## Fads6 (Fatty acid desaturase 6), Rattus norvegicus

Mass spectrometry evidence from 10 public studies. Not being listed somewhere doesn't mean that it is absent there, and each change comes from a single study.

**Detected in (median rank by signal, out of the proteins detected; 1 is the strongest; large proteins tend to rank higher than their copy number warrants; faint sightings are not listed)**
  liver | #2100 of 4600 (3 studies, 1600 to 2800)
  INS-1E cells | #4000 of 10000 (1 study)
  spinal cord | #4100 of 6900 (2 studies, 3700 to 4400)
  heart | #3900 of 5700 (2 studies, 3200 to 4600)
  frontal cortex | #4500 of 6700 (1 study)

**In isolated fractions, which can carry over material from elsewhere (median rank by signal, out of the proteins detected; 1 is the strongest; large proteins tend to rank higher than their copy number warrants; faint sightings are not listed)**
  liver, microsomes | #1200 of 5400 (1 study)
  INS-1E cells, membranes | #2000 of 9300 (1 study)

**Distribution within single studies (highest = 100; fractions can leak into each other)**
  fractions of INS-1E cells: membranes 100, whole 37, nucleus 26

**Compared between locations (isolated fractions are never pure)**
  membrane fraction vs total lysate, in Rattus norvegicus INS-1E cells: 2.2× higher (n=3)